**Structural maintenance of chromosomes protein 6 (SMC6), Homo sapiens (entries 1 to 210 of 421)**

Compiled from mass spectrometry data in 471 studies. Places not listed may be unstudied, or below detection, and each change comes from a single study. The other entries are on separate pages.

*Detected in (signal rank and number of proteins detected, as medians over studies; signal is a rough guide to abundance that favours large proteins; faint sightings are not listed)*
- RC-K8 cells; rank 810 of 7800 (1 study)
- TEX cells; rank 830 of 6800 (1 study)
- JJN-3 cells; rank 980 of 8400 (1 study)
- OCI-Ly1 cells; rank 960 of 7900 (1 study)
- NALM-6 cells; rank 1100 of 8100 (1 study)
- embryoid bodies; rank 1100 of 7200 (1 study)
- NCI-H929 cells; rank 1200 of 8500 (1 study)
- KYSE-270 cells; rank 1200 of 8300 (1 study)
- K029A cells; rank 1400 of 6600 (1 study)
- LPS141 cells; rank 1500 of 6600 (1 study)
- 1BR3-hTERT cells; rank 1600 of 7400 (1 study)
- A549 cells (Homo sapiens with Simian adenovirus Y25 with Severe acute respiratory syndrome coronavirus 2); rank 1600 of 6400 (1 study)
- TIG-3 cells; rank 1600 of 6700 (1 study)
- N/TERT-1 keratinocytes; rank 1700 of 6900 (1 study)
- KBM-7 cells; rank 1800 of 7500 (1 study)
- trophectoderm-like cells; rank 1900 of 8600 (1 study)
- T2 cells; rank 1400 of 4700 (1 study)
- cultured breast cell line; rank 1800 of 6900 (1 study)
- COR-L24 cells; rank 2000 of 8500 (1 study)
- Burkitt lymphoma tumor; rank 1500 of 4900 (1 study)
- SU.86.86 cells; rank 1900 of 7900 (1 study)
- iPSC-derived neural cells; rank 2000 of 8300 (1 study)
- HFFF-TERT fibroblasts (Homo sapiens with Human betaherpesvirus 5); rank 1900 of 7000 (2 studies, 1500 to 2200)
- T-ALL cells; rank 1900 of 7500 (1 study)
- LM2 cells; rank 1900 of 7400 (1 study)
- DAOY cells; rank 1900 of 7000 (1 study)
- A549 cells (Homo sapiens with Human adenovirus C serotype 5); rank 1700 of 5600 (1 study)
- 451Lu cells; rank 1500 of 4000 (1 study)
- MO3.13 cells; rank 1100 of 2000 (1 study)
- PANC-1 cells; rank 2200 of 8400 (3 studies, 1900 to 2900)
- SUM159PT cells; rank 2000 of 6400 (3 studies, 1700 to 2600)
- TT cells; rank 2200 of 8100 (1 study)
- NLF cells; rank 1500 of 3600 (1 study)
- RH36 cells; rank 1700 of 4300 (1 study)
- SK-MEL-147 cells; rank 2300 of 8000 (1 study)
- D283 Med cells; rank 2500 of 9600 (1 study)
- Flp-In T-REx 293 cells; rank 2300 of 8300 (1 study)
- JeKo-1 cells; rank 2000 of 5500 (1 study)
- PSN1 cells; rank 2500 of 8900 (1 study)
- HFFF2 cells (Homo sapiens with Human betaherpesvirus 5); rank 2200 of 6800 (1 study)
- U937 cells; rank 2000 of 5800 (5 studies, 1700 to 3200)
- KMS-34 cells; rank 1800 of 4700 (1 study)
- A549-hACE2 cells (Homo sapiens with Severe acute respiratory syndrome coronavirus 2); rank 2200 of 6700 (1 study)
- tumor interstitial fluid; rank 1300 of 2200 (1 study)
- A549-hACE2 cells; rank 2200 of 6700 (1 study)
- MOLT-4 cells; rank 2000 of 5600 (2 studies, 1800 to 2200)
- hTERT RPE-1 cells; rank 2400 of 7800 (2 studies, 2400 to 2500)
- ARPE-19 cells; rank 2500 of 8300 (1 study)
- MDA-MB-231-LM2 cells; rank 2100 of 5600 (1 study)
- MAST109 cells; rank 2600 of 8700 (1 study)
- SEM cells; rank 2500 of 8100 (1 study)
- foreskin fibroblasts; rank 2400 of 7200 (1 study)
- HT-1080 cells; rank 2600 of 8200 (3 studies, 2500 to 3200)
- HLE-B3 cells; rank 1900 of 4600 (1 study)
- bronchial epithelial cells; rank 1700 of 3700 (1 study)
- astrocytes (Homo sapiens with Human immunodeficiency virus 1 with Severe acute respiratory syndrome coronavirus 2); rank 2100 of 5600 (1 study)
- triple-negative breast cancer cells; rank 1400 of 2300 (1 study)
- mesangial cells; rank 2400 of 6800 (1 study)
- A431 cells; rank 2600 of 8000 (2 studies, 2400 to 2900)
- Ewing sarcoma cells; rank 2500 of 7300 (1 study)
- stem cell-derived cerebral organoids; rank 2200 of 5600 (1 study)
- U1 cells (Homo sapiens with Human immunodeficiency virus 1); rank 2400 of 6400 (1 study)
- HFFF2 cells; rank 2500 of 6700 (1 study)
- urothelial cells; rank 2600 of 7500 (1 study)
- acute myeloid leukemia cells; rank 2000 of 4300 (1 study)
- NCI-H2030 cells; rank 2700 of 7900 (1 study)
- SNU-C5 cells (Homo sapiens with Escherichia coli); rank 2900 of 9100 (1 study)
- KCNR cells; rank 2900 of 8700 (1 study)
- LS180 cells; rank 3200 of 11000 (1 study)
- embryonic stem cells; rank 2600 of 7200 (5 studies, 1800 to 4700)
- NCI-H1568 cells; rank 2600 of 7200 (1 study)
- OVCAR-8 cells; rank 2500 of 6600 (1 study)
- cancer cell lines; rank 2600 of 6900 (2 studies)
- 1321N1 cells; rank 3300 of 11000 (1 study)
- Mast97 cells; rank 2900 of 8700 (1 study)
- urothelial cells (Homo sapiens with BK polyomavirus); rank 2700 of 7500 (1 study)
- SK-BR-3 cells; rank 2400 of 5600 (1 study)
- 1411H cells; rank 1500 of 2100 (1 study)
- iPSC-derived cardiomyocytes; rank 3000 of 8600 (2 studies, 2600 to 3300)
- KM12 cells; rank 2400 of 5500 (2 studies, 2200 to 2500)
- kidney tubular epithelial cells; rank 3100 of 9200 (1 study)
- SNU-C5 cells; rank 2900 of 8000 (1 study)
- HMy2.C1R cells; rank 2800 of 7700 (1 study)
- RS4;11 cells; rank 2500 of 5800 (1 study)
- SK-MEL-2 cells; rank 2900 of 8000 (1 study)
- A375 cells; rank 2500 of 6100 (9 studies, middle half 2000 to 3400)
- THP-1 cells; rank 2600 of 6100 (6 studies, 570 to 4400)
- renal proximal tubular epithelial cells; rank 2900 of 7500 (1 study)
- iPSC-derived cardiac cells; rank 2700 of 6800 (1 study)
- renal proximal tubular epithelial cells (Homo sapiens with BK polyomavirus); rank 2900 of 7500 (1 study)
- A549-ACE2 cells; rank 2500 of 5700 (2 studies, 1700 to 3300)
- MDA-MB-468 cells; rank 3000 of 8200 (2 studies, 2300 to 3700)
- AML cells; rank 2500 of 5800 (2 studies, 1400 to 3600)
- A549 cells; rank 2700 of 6700 (18 studies, middle half 2100 to 3100)
- CD34+ hematopoietic stem/progenitor cells; rank 2800 of 7000 (1 study)
- HBLAK cells; rank 1600 of 2400 (1 study)
- iPSC-derived neuronal cells; rank 2900 of 7600 (1 study)
- induced pluripotent stem cells; rank 2900 of 7800 (13 studies, middle half 2200 to 3900)
- peripheral blood mononuclear cells; rank 2600 of 5900 (3 studies, 1600 to 3000)
- A673 cells; rank 2700 of 6300 (1 study)
- SK-MEL-28 cells; rank 3500 of 11000 (1 study)
- A549 cells (Homo sapiens with Influenza A virus); rank 2800 of 7100 (4 studies, 1000 to 3000)
- CD4+ CAR-T cells; rank 2400 of 5100 (1 study)
- A549 cells (Homo sapiens with Influenza B virus); rank 2500 of 5300 (1 study)
- MCF7 cells; rank 3000 of 7800 (10 studies, middle half 1900 to 4000)
- RD cells; rank 3000 of 7700 (2 studies, 2100 to 3900)
- MEL202 R625G-DEG cells; rank 3000 of 7900 (1 study)
- Jurkat cells; rank 2800 of 6800 (11 studies, middle half 2200 to 3900)
- NCI-H1975 cells; rank 3100 of 7900 (1 study)
- A549-ACE2 cells (Homo sapiens with Severe acute respiratory syndrome coronavirus 2); rank 2600 of 5700 (2 studies, 1800 to 3400)
- 293T cells; rank 3000 of 7600 (1 study)
- lymphoma cell lines; rank 3300 of 9100 (1 study)
- AMO-1 cells; rank 1800 of 2600 (1 study)
- Ramos cells; rank 2600 of 5500 (4 studies, 2100 to 3300)
- HFFF-TERT fibroblasts; rank 2900 of 6900 (2 studies, 1900 to 3900)
- HEK293T cells; rank 2700 of 5700 (30 studies, middle half 2400 to 3300)
- HaCaT cells (Homo sapiens with Human alphaherpesvirus 1); rank 2700 of 5800 (1 study)
- BT-20 cells; rank 3200 of 8100 (1 study)
- 293T cells (Homo sapiens with Severe acute respiratory syndrome coronavirus 2); rank 3100 of 7600 (1 study)
- SD-1 cells; rank 2700 of 5700 (1 study)
- MIA PaCa-2 cells; rank 2900 of 6500 (4 studies, 2600 to 3100)
- ML-2 cells; rank 2700 of 5800 (1 study)
- HL-60 cells; rank 2700 of 5700 (3 studies, 2400 to 3000)
- KG-1 cells; rank 2800 of 6000 (1 study)
- low-grade serous ovarian cancer cells; rank 2100 of 3400 (1 study)
- Hs 578T cells; rank 2700 of 5600 (2 studies, 2000 to 3400)
- HFFF-TERT fibroblasts (Homo sapiens with Vaccinia virus); rank 3000 of 6900 (2 studies, 2000 to 4000)
- K562 cells; rank 2900 of 6500 (18 studies, middle half 2500 to 3600)
- U251 cells; rank 2900 of 6600 (2 studies, 2200 to 3600)
- NB1 cells; rank 3300 of 8300 (2 studies, 2000 to 4600)
- EA.hy926 cells; rank 3200 of 7900 (2 studies, 3100 to 3300)
- MD55A3 cells; rank 3200 of 7700 (1 study)
- iPSC-derived microglia; rank 2900 of 6500 (1 study)
- astrocytes (Homo sapiens with Severe acute respiratory syndrome coronavirus 2); rank 2700 of 5600 (1 study)
- peripheral blood AML blasts; rank 2700 of 5500 (1 study)
- induced neurons; rank 3200 of 7800 (2 studies, 1400 to 5100)
- ovarian clear cell carcinoma cells; rank 2900 of 6100 (1 study)
- fibroblasts (Homo sapiens with Human betaherpesvirus 5); rank 3100 of 6900 (1 study)
- T-REx-293 cells; rank 3100 of 7100 (2 studies)
- MDA-MB-231 cells; rank 3100 of 6800 (10 studies, middle half 2000 to 4000)
- testis; rank 2800 of 5700 (1 study)
- peripheral blood leukocytes; rank 2400 of 4100 (1 study)
- KG-1a cells; rank 2900 of 6000 (1 study)
- LP-1 cells; rank 3400 of 8100 (1 study)
- glioblastoma cells; rank 3500 of 8700 (2 studies, 2800 to 4200)
- EBC-1 cells; rank 3200 of 7100 (1 study)
- SNU-423 cells; rank 3100 of 6600 (1 study)
- CD8+ CAR-T cells; rank 3000 of 6400 (1 study)
- NB4 cells; rank 2900 of 6000 (1 study)
- U2OS cells; rank 3300 of 7500 (8 studies, middle half 2700 to 4900)
- neural progenitor cells; rank 3300 of 7500 (2 studies, 3200 to 3400)
- CD34+ bone marrow cells; rank 2400 of 4100 (1 study)
- giant cell tumor of bone cells; rank 3200 of 7000 (1 study)
- MRC-5 cells; rank 2300 of 3500 (1 study)
- HepG2 cells; rank 3400 of 7800 (12 studies, middle half 2700 to 3900)
- BT-474 cells; rank 2900 of 5600 (3 studies, 2100 to 4500)
- fibroblasts (Homo sapiens with Murine respirovirus); rank 3300 of 7300 (1 study)
- RCC4 cells; rank 3100 of 6300 (1 study)
- GP2d cells; rank 3100 of 6200 (1 study)
- mesenchymal stem cells; rank 3200 of 6900 (2 studies, 2700 to 3800)
- colorectal cancer organoids; rank 3100 of 6300 (2 studies, 2500 to 3700)
- HEL92.1.7 cells; rank 3000 of 5800 (1 study)
- Panc 10.05 cells; rank 2900 of 5500 (1 study)
- osteosarcoma cells; rank 3300 of 7100 (1 study)
- cervical squamous cell carcinoma cells; rank 3100 of 6300 (1 study)
- RKO cells; rank 3300 of 7100 (4 studies, 580 to 4200)
- T24 cells; rank 3500 of 7700 (2 studies, 2100 to 4900)
- NT2-D1 cells; rank 2800 of 5000 (1 study)
- OCI-AML3 cells; rank 2700 of 4500 (2 studies, 2000 to 3400)
- SH-SY5Y cells; rank 3400 of 7500 (11 studies, middle half 2100 to 3800)
- Merkel cell carcinoma xenograft tumor (Homo sapiens with Mus musculus); rank 4100 of 11000 (1 study)
- HEL cells; rank 3000 of 5500 (1 study)
- OCI-AML5 cells; rank 3100 of 5900 (1 study)
- 2-cell embryo; rank 3100 of 6100 (1 study)
- HaCaT cells; rank 3700 of 8400 (3 studies, 2100 to 4400)
- pancreatic cancer cells; rank 3200 of 6300 (3 studies, 2000 to 4100)
- BLM cells; rank 3500 of 7700 (1 study)
- DU145 cells; rank 3200 of 6200 (2 studies, 2400 to 4000)
- LNCaP AI cells; rank 3300 of 6700 (1 study)
- Huh7 cells (Homo sapiens with Severe acute respiratory syndrome coronavirus 2); rank 3500 of 7600 (1 study)
- SW480 cells; rank 3700 of 8200 (4 studies, 2500 to 5300)
- SW620 cells; rank 3500 of 7200 (2 studies, 2800 to 4100)
- SIG-M5 cells; rank 3100 of 5800 (1 study)
- HEK293 cells; rank 3500 of 7200 (25 studies, middle half 2800 to 3700)
- gastric cancer cell lines; rank 3500 of 7500 (1 study)
- HFFF-TERT fibroblasts (Homo sapiens with human cytomegalovirus); rank 3100 of 5800 (1 study)
- Calu-3 cells (Homo sapiens with Severe acute respiratory syndrome coronavirus 2); rank 3500 of 7400 (2 studies, 3100 to 3900)
- OV231 cells; rank 3500 of 7200 (1 study)
- MUTZ-3 cells; rank 2700 of 4200 (1 study)
- proximal tubular epithelial cells; rank 3300 of 6400 (1 study)
- QBI-293 cells; rank 3500 of 7000 (1 study)
- OCI-AML2 cells; rank 3300 of 6100 (1 study)
- Kasumi-1 cells; rank 2700 of 4200 (3 studies, 1900 to 2800)
- fibroblasts; rank 3600 of 7300 (3 studies, 3300 to 3800)
- fibroblasts (Homo sapiens with human cytomegalovirus); rank 3400 of 6600 (1 study)
- neural stem cells; rank 3900 of 8400 (2 studies, 3200 to 4600)
- iPSC-derived neurons; rank 3900 of 8200 (2 studies, 2100 to 5600)
- 22Rv1 cells; rank 3400 of 6200 (2 studies, 3300 to 3500)
- cultured cancer cells; rank 3900 of 8300 (1 study)
- T47D cells; rank 3200 of 5600 (3 studies, 2800 to 4200)
- mobilized peripheral blood CD34+ cells; rank 3900 of 8300 (1 study)
- RPMI-8226 cells; rank 3400 of 6200 (2 studies, 3300 to 3500)
- PL-21 cells; rank 3300 of 5700 (1 study)
- valve interstitial cells; rank 3800 of 7600 (1 study)
- SKM-1 cells; rank 3400 of 6000 (1 study)
- peripheral blood leukemia cells; rank 3200 of 5500 (1 study)
- luminal progenitor cells; rank 3300 of 5800 (1 study)
- medulloblastoma; rank 3800 of 7700 (2 studies, 3300 to 4300)
- SK-OV-3 cells; rank 2700 of 3900 (1 study)
- HAP1 cells; rank 3700 of 7200 (8 studies, middle half 2500 to 4100)